# SEC13 (GATOR complex protein SEC13) in Gallus gallus

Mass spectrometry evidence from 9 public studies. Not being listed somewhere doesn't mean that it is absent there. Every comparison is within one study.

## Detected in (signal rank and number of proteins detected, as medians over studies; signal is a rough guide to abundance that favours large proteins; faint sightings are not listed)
* embryonic fibroblasts: no. 500 of 2300 (1 study)
* liver: no. 700 of 3300 (2 studies, 460 to 930)
* chondrogenic micromass culture: no. 960 of 5900 (1 study)
* midbrain: no. 1100 of 5800 (1 study)
* brain: no. 1200 of 6300 (1 study)
* DT40 cells: no. 1500 of 5100 (2 studies, 780 to 2200)
* bursa of Fabricius (Gallus gallus with Reticuloendotheliosis virus): no. 1600 of 5600 (1 study)

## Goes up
* chondrogenic micromass cultures from chicken embryonic limb bud chondroprogenitor cells | day 15 vs day 1 of chondrogenic culture | 2.3-fold (n=3)
* chondrogenic micromass cultures from chicken embryonic limb bud chondroprogenitor cells | day 6 vs day 1 of chondrogenic culture | 2.4-fold (n=3)